**COX7AL2 (Cytochrome c oxidase subunit 7A-like 2, isoform A) in Drosophila melanogaster**

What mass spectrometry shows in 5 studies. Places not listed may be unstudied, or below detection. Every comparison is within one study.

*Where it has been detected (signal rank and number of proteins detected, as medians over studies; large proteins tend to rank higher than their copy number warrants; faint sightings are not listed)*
- flight muscle | rank 110 of 2200 (1 study)
- whole body | rank 320 of 4300 (2 studies, 280 to 360)
- head | rank 1500 of 5300 (1 study)

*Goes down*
- salm knockdown vs wild type, in indirect flight muscles of adult Drosophila melanogaster: 4-fold (n=2)
- germ-free vs conventionally reared, in whole Drosophila melanogaster flies: 2.6-fold (n=3)

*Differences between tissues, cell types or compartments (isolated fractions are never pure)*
- jump muscle vs flight muscle, in Drosophila melanogaster: 110-fold lower (n=2)